## Bacteroides thetaiotaomicron BT_2821 SusD homolog

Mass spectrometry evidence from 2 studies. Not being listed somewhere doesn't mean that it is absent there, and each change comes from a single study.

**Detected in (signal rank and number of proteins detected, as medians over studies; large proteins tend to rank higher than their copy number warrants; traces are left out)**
  cultured cells	rank 1000 of 2200 (1 study)

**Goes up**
  Bacteroides thetaiotaomicron VPI-5482 cultures in minimal medium | egg-white protein vs glucose as sole carbon source | quantified only in Egg white (n=3)
  Bacteroides thetaiotaomicron VPI-5482 cultures in minimal medium | mucin vs glucose as sole carbon source | quantified only in Mucin (n=3)
  Bacteroides thetaiotaomicron VPI-5482 cultures in minimal medium | egg-white protein vs yeast protein as sole carbon source | quantified only in Egg white (n=4)
  whole cells of Bacteroides thetaiotaomicron VPI-5482 | BT1221 (G6PDH) deletion vs wild type | 1.7x (n=6)